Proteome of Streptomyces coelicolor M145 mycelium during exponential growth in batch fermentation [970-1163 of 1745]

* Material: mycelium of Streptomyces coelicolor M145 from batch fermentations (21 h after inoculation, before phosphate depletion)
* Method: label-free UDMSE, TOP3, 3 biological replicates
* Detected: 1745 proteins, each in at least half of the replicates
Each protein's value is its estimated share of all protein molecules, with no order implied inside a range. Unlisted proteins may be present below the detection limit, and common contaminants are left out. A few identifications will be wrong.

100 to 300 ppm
* aroK Shikimate kinase
* bfr Bacterioferritin
* bioB Biotin synthase
* coaD Phosphopantetheine adenylyltransferase
* cpfC Coproporphyrin III ferrochelatase
* cysA Putative cystathionine gamma-lyase
* cysH Adenosine 5'-phosphosulfate reductase
* glmM Phosphoglucosamine mutase
* hemC1 Porphobilinogen deaminase 1
* hisF Imidazole glycerol phosphate synthase subunit HisF
* hrdD RNA polymerase principal sigma factor HrdD
* moaC Cyclic pyranopterin monophosphate synthase
* mshD Mycothiol acetyltransferase
* murD UDP-N-acetylmuramoylalanine--D-glutamate ligase
* nucS Endonuclease NucS
* nuoF NADH-quinone oxidoreductase subunit F
* obg GTPase Obg
* orn Oligoribonuclease
* pckG Phosphoenolpyruvate carboxykinase [GTP]
* pdxT Pyridoxal 5'-phosphate synthase subunit PdxT
* pglZ Alkaline phosphatase-like protein PglZ
* pksC Serine/threonine-protein kinase PksC
* pta Phosphate acetyltransferase
* pyrD Dihydroorotate dehydrogenase (quinone)
* rimO Ribosomal protein uS12 methylthiotransferase RimO
* rlmN Probable dual-specificity RNA methyltransferase RlmN
* rpe Ribulose-phosphate 3-epimerase
* scbA 2-oxo-3-(phosphooxy)propyl 3-oxoalkanoate synthase
* SCO0186 putative phytoene dehydrogenase (phytoene desaturase) (putative secreted protein)
* SCO0238 SMI1/KNR4 family protein
* SCO0383 Glycosyltransferase subfamily 4-like N-terminal domain-containing protein
* SCO0405 SAM-dependent methyltransferase
* SCO0596 putative DNA-binding protein
* SCO0660 probable solute-binding lipoprotein.
* SCO0683 Roadblock/LAMTOR2 domain-containing protein
* SCO0763 putative oxidoreductase
* SCO0768 putative lipoprotein
* SCO0769 putative aldo/keto reductase
* SCO0804 PIG-L family deacetylase
* SCO0930 putative lipoprotein
* SCO1003 putative tetR-family transcriptional regulator
* SCO1020 TerD domain-containing protein
* SCO1085 putative acyltransferase
* SCO1088 putative oxidoreductase
* SCO1091 putative acetyltransferase
* SCO1112 putative oxidoreductase
* SCO1209 putative acyl-CoA dehydrogenase
* SCO1210 putative transcriptional regulatory protein
* SCO1300 putative exonuclease
* SCO1344 putative solute binding transport lipoprotein
* SCO1345 putative 3-oxoacyl-[acyl-carrier protein] reductase
* SCO1388 putative mannose-1-phosphate guanyltransferase
* SCO1424 Amidohydrolase 3 domain-containing protein
* SCO1461 putative inosine monophosphate dehydrogenase
* SCO1463 putative transcriptional regulator
* SCO1548 Transcription factor zinc-finger domain-containing protein
* SCO1621 glycine betaine transport ATP-binding protein
* SCO1627 putative ATP-GTP binding protein
* SCO1631 putative helicase
* SCO1651 tRNA (adenine(58)-N(1))-methyltransferase TrmI
* SCO1728 putative gntR-family transcriptional regulator
* SCO1768 putative pseudouridine synthase
* SCO1836 putative stress-like protein
* SCO1840 putative ABC transporter ATP binding protein.
* SCO1855 putative precorrin-4 C11-methyltransferase
* SCO1938 Glucose-6-phosphate dehydrogenase assembly protein OpcA
* SCO1959 Maleylpyruvate isomerase family mycothiol-dependent enzyme
* SCO2019 putative chorismate mutase
* SCO2025 putative glutamate synthase small subunit
* SCO2043 putative anthranilate synthase component I
* SCO2088 putative UDP-N-acetylmuramoylalanyl-D-glutamyl- 2_6-diaminopimelate- D-alanyl-alanyl ligase
* SCO2093 carbonic anhydrase
* SCO2116 putative secreted protein
* SCO2266 methionine aminopeptidase
* SCO2267 probable heme oxygenase
* SCO2298 KHG/KDPG aldolase
* SCO2301 GTP cyclohydrolase 1 type 2 homolog
* SCO2339 FHA domain-containing protein
* SCO2505 putative ABC-transporter metal-binding lipoprotein
* SCO2521 Uncharacterized protein
* SCO2598 putative dehydrogenase
* SCO2634 Uncharacterized protein
* SCO2637 putative serine protease (putative secreted protein)
* SCO2728 HTH merR-type domain-containing protein
* SCO2761 putative secreted tripeptidyl aminopeptidase
* SCO2806 putative mutase
* SCO2828 probable amino acid ABC transporter protein_ solute-binding component.
* SCO2847 putative oxidoreductase.
* SCO2917 Nicotinate phosphoribosyltransferase
* SCO2941 2Fe-2S ferredoxin-type domain-containing protein
* SCO3001 Uncharacterized protein
* SCO3028 phosphomannomutase
* SCO3063 putative two-component system reponse regulator
* SCO3067 putative anti anti sigma factor
* SCO3091 cyclopropane-fatty-acyl-phospholipid synthase
* SCO3111 putative ABC transport system ATP-binding protein
* SCO3115 SUKH-4 family immunity protein
* SCO3156 putative penicillin-binding protein (putative secreted protein)
* SCO3175 putative acetyltransferase
* SCO3194 putative lipoprotein
* SCO3222 putative secreted protein
* SCO3286 putative secreted protein
* SCO3435 putative transcriptional regulator
* SCO3620 putative membrane protei
* SCO3633 putative ABC transporter ATP-binding protein
* SCO3673 putative iron-sulphur-binding reductase
* SCO3761 Uncharacterized protein
* SCO3791 VWFA domain-containing protein
* SCO3820 putative serine/threonine protein kinase
* SCO3901 putative secreted penicillin-binding protein
* SCO3941 putative serine/threonineprotein kinase
* SCO3956 putative ABC transporter ATP-binding protein
* SCO4009 putative bifunctional protein (histidine kinase and regulator)
* SCO4048 FAD-binding FR-type domain-containing protein
* SCO4076 putative LSR2-like protein
* SCO4261 putative response regulator
* SCO4282 putative dimeric protein
* SCO4297 putative oxidoreduxtase
* SCO4314 Mycothiol-dependent maleylpyruvate isomerase metal-binding domain-containing protein
* SCO4323 putative hydrolase
* SCO4340 putative integrase
* SCO4388 putative citrate synthase
* SCO4393 UPF0309 protein SCO4393
* SCO4402 Uncharacterized protein
* SCO4516 Excreted virulence factor EspC, type VII ESX diderm
* SCO4524 putative membrane protein
* SCO4580 putative fumarylacetoacetase
* SCO4583 putative polyprenyl diphosphate synthase
* SCO4644 Putative adenosine/adenine deaminase
* SCO4699 putative Rhs protein
* SCO4792 putative two-component system DNA-binding response regulator
* SCO4796 putative NLP/P60 family secreted protein
* SCO4812 putative integral membrane protein
* SCO4829 putative oxidoreductase
* SCO4830 putative glycine betaine ABC transport system ATP-binding protein
* SCO4847 putative D-alanyl-D-alanine carboxypeptidase
* SCO4957 putative membrane protein
* SCO4984 putative aminotransferase
* SCO5028 putative ATP-binding protein
* SCO5059 polyphosphate glucokinase
* SCO5077 hypothetical protein
* SCO5112 BldKA_ putative ABC transport system integral membrane protein
* SCO5135 ferredoxin
* SCO5197 AIM24 family protein
* SCO5226 ribonucleotide-diphosphate reductase large chain
* SCO5337 XRE family transcriptional regulator
* SCO5390 putative alkanal monooxygenase (luciferase)
* SCO5435 putative two-component sensor kinase
* SCO5539 conserved hypothetical protein SC1C2.20c
* SCO5569 Cell division initiation protein
* SCO5665 NADAR domain-containing protein
* SCO5667 putative ABC-transporter polyamine-binding lipoprotein
* SCO5695 Putative zinc metalloprotease SCO5695
* SCO5722 serine protease (putative secreted protein)
* SCO5724 ESAT-6-like protein
* SCO5741 putative membrane protein
* SCO5834 putative membrane protein
* SCO5864 DUF4193 domain-containing protein
* SCO6010 probable ABC-transport system ATP binding protein
* SCO6061 putative oxidoreductase
* SCO6068 conserved hypothetical protein
* SCO6095 putative ABC transporter ATP-binding protein
* SCO6193 putative transcriptional regulator
* SCO6209 2-oxo-4-hydroxy-4-carboxy-5-ureidoimidazoline decarboxylase
* SCO6264 reductase
* SCO6273 putative type I polyketide synthase
* SCO6338 putative transposase
* SCO6419 DUF3558 domain-containing protein
* SCO6445 putative inositol monophosphatase
* SCO6517 uvrA-like protein
* SCO6534 putative nitrate reductase beta chain NarH
* SCO6535 putative nitrate reductase alpha chain NarG
* SCO6586 succinyl-coa synthetase alpha chain
* SCO6621 Pyrrolo-quinoline quinone repeat domain-containing protein
* SCO6623 putative ATP/GTP binding protein
* SCO6637 CBS domain-containing protein
* SCO6644 putative solute-binding lipoprotein
* SCO6730 putative racemase
* SCO6752 putative integral membrane transferase
* SCO6756 putative glycosyltransferase
* SCO6828 putative secreted protein.
* SCO6947 Tat pathway signal protein
* SCO7056 putative gntR-family transcriptional regulator
* SCO7327 putative two-component system sensory histidine kinase.
* SCO7418 putative cytochrome P450-family protein.
* SCO7422 putative sensor histidine-kinase.
* SCO7467 Prenyltransferase
* SCO7468 putative flavin-binding monooxygenase
* sepF1 Cell division protein SepF 1
* sigR ECF RNA polymerase sigma factor SigR
* tatA Sec-independent protein translocase protein TatA
* ung2 Uracil-DNA glycosylase 2
* whiA Probable cell division protein WhiA
* xylA Xylose isomerase